## Small molecules matched in human blood plasma at baseline, before antibiotic treatment and at probe-drug dosing

Blood plasma was taken from human volunteers before antibiotic treatment, at 0 min after dosing with a probe drug. The study was designed to ask how the gut microbiome influences drug metabolism, and the data also serve to test ion identity networking. This time-zero sample is the reference against which later drug and metabolite levels are compared. Compounds were named by matching fragment spectra against reference libraries.

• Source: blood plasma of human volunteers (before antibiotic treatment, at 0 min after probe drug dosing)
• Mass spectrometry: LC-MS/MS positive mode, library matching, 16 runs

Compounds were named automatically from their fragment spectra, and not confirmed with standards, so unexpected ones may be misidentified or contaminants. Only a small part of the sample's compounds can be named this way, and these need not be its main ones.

• Tyrosine	seen in 16 of 16 runs
• Piperine	seen in 6 of 16 runs
• Phenylacetylglutamine	seen in 5 of 16 runs

Phenylacetylglutamine forms when gut bacteria turn phenylalanine into phenylacetate, which the host then conjugates with glutamine, so it reflects microbial activity. Piperine comes from black pepper and points to the volunteers' diet rather than to the study drug.